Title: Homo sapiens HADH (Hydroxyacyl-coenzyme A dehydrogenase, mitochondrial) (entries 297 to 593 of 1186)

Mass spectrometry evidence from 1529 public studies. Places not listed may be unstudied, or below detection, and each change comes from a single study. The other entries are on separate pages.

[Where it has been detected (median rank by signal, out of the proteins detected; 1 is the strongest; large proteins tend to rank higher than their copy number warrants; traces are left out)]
* glioblastoma tumor; rank 510 of 3100 (1 study)
* RC-K8 cells; rank 800 of 7800 (1 study)
* UPMM3 cells; rank 520 of 3200 (1 study)
* cerebellum; rank 560 of 3700 (5 studies, 120 to 1200)
* brainstem; rank 580 of 4000 (1 study)
* RH36 cells; rank 600 of 4300 (1 study)
* HFF-1 cells (Homo sapiens with Human betaherpesvirus 5); rank 650 of 5100 (1 study)
* blood platelets; rank 400 of 1900 (3 studies, 370 to 460)
* cultured cancer cells; rank 840 of 8300 (1 study)
* bone marrow plasma cells; rank 650 of 4900 (2 studies, 360 to 930)
* HepAD38 cells; rank 610 of 4400 (1 study)
* SF188 cells; rank 480 of 2800 (1 study)
* MCF7 and T47D cells; rank 800 of 7400 (1 study)
* medulla oblongata; rank 500 of 2900 (1 study)
* iPSC-derived astrocytes (Homo sapiens with JC polyomavirus); rank 810 of 7600 (1 study)
* thymus; rank 520 of 3100 (1 study)
* seminal vesicle; rank 400 of 1800 (1 study)
* iPSC-derived podocytes; rank 540 of 3400 (1 study)
* THP-1 macrophages; rank 640 of 4800 (9 studies, middle half 440 to 890)
* adipose tissue mast cells; rank 510 of 3000 (1 study)
* B-ALL cells; rank 400 of 1800 (1 study)
* nasal mucosa; rank 460 of 2400 (2 studies, 360 to 560)
* pancreatic tumor; rank 670 of 5100 (4 studies, 490 to 1100)
* oocytes; rank 410 of 1900 (1 study)
* metastatic tumor; rank 430 of 2100 (1 study)
* exocrine pancreas parenchyma; rank 470 of 2500 (1 study)
* SGBS preadipocytes; rank 480 of 2600 (1 study)
* MV4-11 cells; rank 750 of 6300 (6 studies, 580 to 930)
* iPSC-derived dopaminergic neurons; rank 890 of 8800 (1 study)
* brain organoids (Homo sapiens with Oropouche virus); rank 690 of 5200 (1 study)
* P12-ICHIKAWA cells; rank 550 of 3300 (1 study)
* glioblastoma cells; rank 570 of 3600 (7 studies, 160 to 1200)
* SW480 cells; rank 780 of 6700 (8 studies, middle half 540 to 880)
* iPSC-derived microglia; rank 780 of 6500 (3 studies, 320 to 1200)
* conventional CD4+ T cells; rank 530 of 3000 (1 study)
* OECM-1 cells; rank 800 of 6700 (1 study)
* Huh-7 Lunet cells; rank 510 of 2700 (1 study)
* MOLM-13 cells; rank 680 of 4800 (4 studies, 580 to 1300)
* MDA-MB-436 cells; rank 400 of 1600 (1 study)
* SD-1 cells; rank 740 of 5700 (1 study)
* NB1 cells; rank 900 of 8300 (2 studies, 520 to 1300)
* breast tumor; rank 630 of 4100 (7 studies, 430 to 940)
* RD cells; rank 870 of 7700 (2 studies, 690 to 1000)
* CD8+ T cell clones; rank 530 of 2800 (1 study)
* LOUCY cells; rank 600 of 3600 (1 study)
* SET-2 cells; rank 760 of 5900 (1 study)
* stem cell-derived islets; rank 680 of 4700 (1 study)
* MCF10A cells; rank 670 of 4500 (10 studies, middle half 520 to 990)
* skin mast cells; rank 540 of 2900 (1 study)
* SK-N-SH cells; rank 570 of 3300 (1 study)
* thyroid gland; rank 630 of 4000 (3 studies, 220 to 710)
* D283 Med cells; rank 970 of 9600 (1 study)
* neural stem cells; rank 920 of 8400 (2 studies, 640 to 1200)
* skull; rank 650 of 4200 (2 studies, 640 to 660)
* premotor cortex; rank 610 of 3700 (1 study)
* HSB-2 cells; rank 580 of 3300 (1 study)
* pancreas; rank 600 of 3600 (6 studies, 440 to 1300)
* meninges; rank 530 of 2800 (2 studies, 240 to 830)
* Calu-3 cells (Homo sapiens with Severe acute respiratory syndrome coronavirus 2); rank 870 of 7400 (4 studies, 420 to 1100)
* NALM-6 cells; rank 920 of 8100 (1 study)
* differentiated neural progenitor cells; rank 790 of 5900 (1 study)
* HBLAK cells; rank 500 of 2400 (1 study)
* Expi293F cells; rank 600 of 3400 (1 study)
* LPS141 cells; rank 840 of 6600 (1 study)
* high-grade glioma; rank 610 of 3500 (2 studies, 570 to 640)
* 92-1 cells; rank 560 of 2900 (1 study)
* AsPC-1 cells; rank 650 of 4000 (3 studies, 500 to 820)
* cancer-associated fibroblasts; rank 850 of 6700 (2 studies, 480 to 1200)
* C3A cells; rank 610 of 3400 (1 study)
* pancreatic cancer cells; rank 820 of 6300 (3 studies, 320 to 3000)
* HL-60 cells; rank 700 of 4600 (6 studies, 280 to 1300)
* A431 cells; rank 820 of 6200 (4 studies, 440 to 1200)
* A673 cells; rank 800 of 5900 (2 studies, 540 to 1100)
* cortical organoids; rank 730 of 4900 (4 studies, 430 to 1400)
* KG-1 cells; rank 810 of 6000 (1 study)
* naive B cells; rank 600 of 3300 (2 studies, 540 to 660)
* myospheres; rank 520 of 2500 (1 study)
* coronary artery; rank 310 of 880 (1 study)
* gingiva; rank 400 of 1400 (1 study)
* mammary gland; rank 320 of 950 (1 study)
* U-87 MG cells; rank 910 of 7400 (3 studies, 430 to 1200)
* SNU-387 cells; rank 840 of 6300 (2 studies, 810 to 870)
* BLM cells; rank 930 of 7700 (1 study)
* iPSC-derived neural cells; rank 960 of 8300 (1 study)
* SKM-1 cells; rank 820 of 6000 (1 study)
* HEK293 cells; rank 780 of 5400 (53 studies, middle half 640 to 1200)
* OKF6/TERT1 cells; rank 680 of 4100 (1 study)
* SK-MEL-2 cells; rank 870 of 6600 (1 study)
* MelJuSo cells; rank 760 of 5000 (2 studies, 640 to 880)
* MCF-7 cells; rank 700 of 4200 (33 studies, middle half 490 to 900)
* intestinal organoid monolayers (Homo sapiens with microbial community); rank 860 of 6300 (1 study)
* IMR-32 cells; rank 600 of 3200 (1 study)
* PSN1 cells; rank 1000 of 8900 (1 study)
* glomerulus; rank 460 of 1800 (4 studies, 300 to 1000)
* DLD-1 cells; rank 670 of 3800 (9 studies, middle half 660 to 700)
* LS174T cells; rank 750 of 4700 (2 studies, 670 to 820)
* epidermal keratinocytes; rank 590 of 2900 (3 studies, 490 to 680)
* frontal cortex; rank 640 of 3500 (6 studies, 300 to 790)
* BT-549 cells; rank 830 of 5900 (4 studies, 520 to 930)
* SK-N-BE(2) cells (Homo sapiens with Human alphaherpesvirus 3); rank 810 of 5600 (1 study)
* appendix; rank 490 of 2000 (1 study)
* THP-1 cells; rank 720 of 4400 (18 studies, middle half 510 to 780)
* 3D bone model; rank 630 of 3300 (1 study)
* iPSC-derived myoblasts; rank 830 of 5700 (1 study)
* SIG-M5 cells; rank 840 of 5800 (1 study)
* QBI-293 cells; rank 920 of 7000 (1 study)
* pluripotent stem cells; rank 830 of 5600 (1 study)
* Huh7 cells; rank 930 of 7200 (11 studies, middle half 760 to 1300)
* HT-29 cells; rank 930 of 7100 (6 studies, 320 to 2100)
* Flp-In T-REx 293 cells; rank 1000 of 8300 (1 study)
* air-liquid interface bronchial epithelial cultures (Homo sapiens with Rhinovirus C); rank 490 of 1900 (1 study)
* pancreatic β-like cell spheroids; rank 540 of 2400 (1 study)
* cancer cell lines; rank 930 of 6900 (2 studies, 690 to 1200)
* BE(2)-C cells; rank 830 of 5400 (2 studies, 600 to 1100)
* A549 cells (Homo sapiens with Human adenovirus C serotype 5); rank 850 of 5600 (1 study)
* GSC456 glioblastoma stem cells; rank 950 of 7000 (1 study)
* MEG-01 cells; rank 970 of 7300 (2 studies, 640 to 1300)
* K562 cells; rank 880 of 5900 (23 studies, middle half 580 to 1400)
* HGEK-16 gingival keratinocytes (Homo sapiens with Aggregatibacter actinomycetemcomitans); rank 660 of 3300 (1 study)
* BT12 cells; rank 550 of 2400 (1 study)
* SCaBER cells; rank 840 of 5400 (1 study)
* regulatory T cells; rank 640 of 3100 (1 study)
* cervical squamous cell carcinoma cells; rank 920 of 6300 (1 study)
* small airway; rank 590 of 2600 (1 study)
* midbrain organoids; rank 760 of 4400 (2 studies, 460 to 1100)
* bronchial epithelial cells (Homo sapiens with Severe acute respiratory syndrome-related coronavirus); rank 850 of 5400 (1 study)
* CD8+ CAR-T cells; rank 930 of 6400 (1 study)
* HGEK-16 gingival keratinocytes (Homo sapiens with Aggregatibacter aphrophilus); rank 670 of 3300 (1 study)
* monocytes (Homo sapiens with Zika virus); rank 620 of 2800 (1 study)
* craniopharyngioma; rank 700 of 3600 (1 study)
* infrarenal aorta; rank 560 of 2300 (1 study)
* H4 cells; rank 840 of 5100 (1 study)
* DAOY cells; rank 900 of 5900 (2 studies, 350 to 1500)
* honeycomb cyst airway; rank 700 of 3500 (1 study)
* induced neurons; rank 900 of 5900 (5 studies, 10 to 2600)
* uterosacral ligament; rank 350 of 870 (1 study)
* aortic valve; rank 730 of 3800 (1 study)
* HLE-B3 cells; rank 810 of 4600 (1 study)
* intermediate monocytes; rank 760 of 4100 (1 study)
* A549-ACE2 cells; rank 900 of 5700 (3 studies, 560 to 1400)
* teratoma; rank 700 of 3400 (1 study)
* bronchial epithelial cells (Homo sapiens with Severe acute respiratory syndrome coronavirus 2); rank 880 of 5400 (1 study)
* hepatic stellate cells; rank 960 of 6400 (1 study)
* HEL92.1.7 cells; rank 920 of 5800 (1 study)
* esophagus; rank 700 of 3400 (5 studies, 510 to 1100)
* Caco-2 cells (Homo sapiens with Severe acute respiratory syndrome coronavirus 2); rank 860 of 5100 (4 studies, 660 to 1300)
* luminal progenitor cells; rank 930 of 5800 (1 study)
* lung tumor; rank 840 of 4700 (5 studies, 680 to 1100)
* MDA-MB-231 cells; rank 790 of 4100 (38 studies, middle half 600 to 1200)
* kidney organoids; rank 770 of 3800 (2 studies, 610 to 920)
* T2 cells; rank 850 of 4700 (1 study)
* CD3+ T cells; rank 690 of 3100 (1 study)
* NB4 cells; rank 870 of 4900 (2 studies, 660 to 1100)
* OMM2.5 cells; rank 720 of 3400 (1 study)
* mammary epithelial and breast cancer cell lines; rank 820 of 4300 (1 study)
* esophageal epithelium; rank 620 of 2500 (1 study)
* HPAC cells; rank 610 of 2400 (3 studies, 500 to 930)
* OCI-AML3 cells; rank 820 of 4300 (3 studies, 660 to 830)
* thyroid; rank 550 of 1900 (3 studies, 430 to 720)
* SNU-C5 cells (Homo sapiens with Escherichia coli); rank 1200 of 9100 (1 study)
* SK-MEL-28 cells; rank 1000 of 7000 (2 studies, 850 to 1200)
* SU-DIPGXIII cells; rank 640 of 2600 (1 study)
* mitral valve; rank 680 of 3000 (1 study)
* HGEK-16 gingival keratinocytes; rank 700 of 3100 (1 study)
* glioma stem cells; rank 1100 of 7000 (3 studies, 760 to 1200)
* lung airway cells; rank 480 of 1500 (1 study)
* bronchial epithelial cells; rank 850 of 4600 (2 studies, 750 to 950)
* keratinocytes; rank 800 of 4100 (6 studies, 550 to 1600)
* MNT-1 cells; rank 960 of 5800 (2 studies, 790 to 1100)
* urothelial cells (Homo sapiens with BK polyomavirus); rank 1100 of 7500 (1 study)
* BT40 cells; rank 860 of 4600 (1 study)
* lung; rank 730 of 3400 (9 studies, middle half 490 to 770)
* MD55A3 cells; rank 1100 of 7700 (1 study)
* urothelial cells; rank 1100 of 7500 (1 study)
* osteosarcoma cells; rank 1100 of 7100 (1 study)
* glomeruli; rank 780 of 3800 (2 studies, 670 to 900)
* iPSC-derived cardiomyocyte differentiation culture; rank 840 of 4400 (1 study)
* NCI-H1975 cells; rank 940 of 5500 (2 studies, 930 to 960)
* QH cells; rank 760 of 3500 (1 study)
* NIH:OVCAR-3 cells; rank 890 of 4900 (1 study)
* meningioma; rank 590 of 2100 (1 study)
* A549-ACE2 cells (Homo sapiens with Severe acute respiratory syndrome coronavirus 2); rank 960 of 5700 (3 studies, 550 to 1300)
* cerebellar cortex; rank 500 of 1500 (1 study)
* SK-N-SH cells (Homo sapiens with West Nile virus); rank 730 of 3200 (1 study)
* HFF cells infected with parasites (Toxoplasma gondii with Homo sapiens); rank 820 of 4000 (1 study)
* RPE1 cells; rank 720 of 3000 (5 studies, 460 to 1100)
* renal proximal tubular epithelial cells; rank 1100 of 7500 (1 study)
* Huh1 cells; rank 990 of 5900 (2 studies, 880 to 1100)
* neuroblastoma cells; rank 800 of 3800 (1 study)
* monocyte-derived macrophages; rank 810 of 3900 (10 studies, middle half 570 to 870)
* alveolar type 2 epithelial cells; rank 660 of 2600 (1 study)
* PEO1 cells; rank 1000 of 6300 (1 study)
* OVCAR-8 cells; rank 1000 of 6000 (3 studies, 770 to 1800)
* induced regulatory T cells; rank 770 of 3500 (1 study)
* cortical plate; rank 670 of 2600 (1 study)
* low-density neutrophils; rank 750 of 3200 (1 study)
* IMR-90 cells; rank 1100 of 7500 (1 study)
* HFF-1 cells; rank 900 of 4700 (4 studies, 740 to 1400)
* MDA-MB-468 cells; rank 990 of 5600 (5 studies, 430 to 1200)
* bone marrow reticulocytes; rank 550 of 1700 (1 study)
* Caco-2 cells; rank 920 of 4900 (6 studies, 120 to 2600)
* ARPE-19 cells; rank 1100 of 6600 (2 studies, 950 to 1200)
* 143B cells; rank 890 of 4500 (1 study)
* SK-N-SH cells (Homo sapiens with Japanese encephalitis virus); rank 750 of 3200 (1 study)
* GAMG cells; rank 1100 of 7000 (2 studies, 590 to 1600)
* renal proximal tubular epithelial cells (Homo sapiens with BK polyomavirus); rank 1200 of 7500 (1 study)
* H9 embryonic stem cells; rank 900 of 4600 (1 study)
* T cells; rank 820 of 3700 (7 studies, 200 to 970)
* HGEK-16 gingival keratinocytes (Homo sapiens with Aggregatibacter aphrophilus with Aggregatibacter actinomycetemcomitans); rank 770 of 3300 (1 study)
* HaCaT cells; rank 670 of 2500 (9 studies, middle half 640 to 790)
* podocytes; rank 690 of 2700 (2 studies, 380 to 1000)
* bone marrow mesenchymal stromal cells; rank 930 of 4800 (2 studies, 850 to 1000)
* SNU-C5 cells; rank 1200 of 8000 (1 study)
* T24 cells; rank 1100 of 6400 (2 studies, 800 to 1400)
* umbilical artery; rank 300 of 500 (1 study)
* N/TERT keratinocytes; rank 930 of 4700 (1 study)
* intestine; rank 660 of 2400 (2 studies, 610 to 710)
* sonicate fluid; rank 710 of 2700 (1 study)
* trophectoderm-like cells; rank 1300 of 8600 (1 study)
* temporal lobe; rank 840 of 3800 (1 study)
* ReN-derived astrocytes; rank 660 of 2300 (1 study)
* tubulointerstitium; rank 490 of 1300 (1 study)
* white matter; rank 690 of 2600 (5 studies, 510 to 1500)
* duodenum; rank 500 of 1300 (2 studies, 400 to 600)
* HPNE cells; rank 960 of 4900 (1 study)
* SCC13 cells; rank 900 of 4400 (1 study)
* UPMD2 cells; rank 770 of 3200 (1 study)
* gingival fibroblasts (Homo sapiens with Human alphaherpesvirus 1); rank 990 of 5200 (1 study)
* T-REx-293 cells; rank 1200 of 7100 (2 studies, 870 to 1400)
* A2780 cells; rank 1100 of 6100 (4 studies, 460 to 1600)
* placental villi (Homo sapiens with Zika virus); rank 780 of 3200 (1 study)
* OV81.2 cells; rank 1200 of 7200 (1 study)
* SK-N-SH cells (Homo sapiens with Severe acute respiratory syndrome coronavirus 2); rank 940 of 4600 (1 study)
* LUHMES cells; rank 950 of 4700 (2 studies, 680 to 1200)
* UT-7 cells; rank 1100 of 5900 (1 study)
* NCI-H23 cells; rank 1000 of 5400 (2 studies, 460 to 1600)
* NCI-H2030 cells; rank 1000 of 5600 (2 studies, 700 to 1400)
* pancreatic stellate cells; rank 710 of 2600 (2 studies, 350 to 1100)
* skin; rank 690 of 2400 (12 studies, middle half 470 to 740)
* mature monocyte-derived dendritic cells (Homo sapiens with human herpesvirus 2); rank 860 of 3800 (1 study)
* pluripotent stem cell-derived neurons; rank 890 of 4100 (1 study)
* parietal cortex; rank 850 of 3700 (1 study)
* monocytes; rank 760 of 2900 (4 studies, 500 to 1700)
* dental pulp; rank 410 of 870 (1 study)
* ovarian carcinoma; rank 930 of 4400 (1 study)
* activated CD4+ T cells; rank 830 of 3400 (1 study)
* naive pluripotent stem cells; rank 920 of 4300 (1 study)
* PC-3 cells; rank 1100 of 5800 (10 studies, middle half 1000 to 1300)
* SW620 cells; rank 1100 of 6500 (5 studies, 600 to 1400)
* dermis; rank 710 of 2500 (2 studies, 590 to 820)
* SUM159PT cells; rank 1100 of 5600 (6 studies, 650 to 1700)
* UPMM2 cells; rank 780 of 3000 (1 study)
* OVSAHO cells; rank 1000 of 5000 (1 study)
* placental villi; rank 810 of 3200 (1 study)
* LNCaP-abl cells; rank 620 of 1900 (1 study)
* NT2 cells; rank 1100 of 6100 (2 studies, 740 to 1500)
* CuFi-5 cells; rank 870 of 3700 (1 study)
* NCI-H929 cells; rank 1300 of 8500 (1 study)
* sputum; rank 680 of 2200 (2 studies, 610 to 740)
* tonsil; rank 860 of 3600 (2 studies, 560 to 1200)
* MUTZ-3 cells; rank 930 of 4200 (1 study)
* CD8+ T cells; rank 740 of 2600 (3 studies, 470 to 930)
* embryonic stem cells; rank 1200 of 7100 (6 studies, 510 to 1900)
* peripheral nerve; rank 310 of 450 (1 study)
* HK-2 cells; rank 990 of 4600 (2 studies, 500 to 1500)
* monocyte-derived mature dendritic cells (Homo sapiens with Human alphaherpesvirus 1); rank 910 of 3900 (1 study)
* SK-MEL-147 cells; rank 1300 of 8000 (1 study)
* epidermis; rank 730 of 2400 (2 studies, 700 to 760)
* melanoma; rank 1300 of 7300 (3 studies, 980 to 1300)
* induced pluripotent stem cells; rank 1200 of 7000 (20 studies, middle half 990 to 1700)
* NCI-H1568 cells; rank 1200 of 7200 (1 study)
* MIA PaCa-2 cells; rank 1100 of 5100 (13 studies, middle half 820 to 1300)
* prefrontal cortex; rank 600 of 1600 (3 studies, 370 to 780)
* 1411H cells; rank 680 of 2100 (1 study)
* gastric tumor stroma; rank 580 of 1500 (1 study)
* CHLA-266 cells; rank 780 of 2700 (1 study)
* iPSC-derived neural stem cells (Homo sapiens with Dengue virus); rank 570 of 1500 (1 study)
* Hs 578T cells; rank 1100 of 5600 (2 studies, 1100 to 1200)
* pancreatic ductal adenocarcinoma xenograft (Homo sapiens with Mus musculus); rank 790 of 2800 (1 study)
* BxPC-3 cells; rank 870 of 3300 (3 studies, 860 to 1300)
* KGN cells; rank 960 of 4100 (3 studies, 880 to 980)
* SW48 cells; rank 880 of 3400 (1 study)
* iris; rank 790 of 2800 (1 study)
* testis; rank 940 of 3900 (2 studies, 570 to 1300)
* endothelial colony forming cells; rank 1400 of 8300 (1 study)
* BJ-5ta cells; rank 1200 of 6400 (1 study)
* bone marrow mesenchymal progenitor cells; rank 890 of 3500 (1 study)
* A375 cells; rank 1200 of 5800 (13 studies, middle half 1100 to 1700)
* JJN-3 cells; rank 1400 of 8400 (1 study)
* RKO cells; rank 1100 of 5200 (9 studies, middle half 730 to 1300)
* ACH-3P cells; rank 780 of 2600 (1 study)
* skeletal muscle myotubes; rank 890 of 3400 (2 studies, 840 to 940)
* cortical neurons; rank 710 of 2200 (1 study)
* imBMEP-A cells; rank 910 of 3500 (1 study)
* H4 neuroglioma cells; rank 900 of 3500 (1 study)
* stem cell-derived cerebral organoids; rank 1100 of 5600 (1 study)
* macrophages; rank 930 of 3600 (2 studies, 810 to 1000)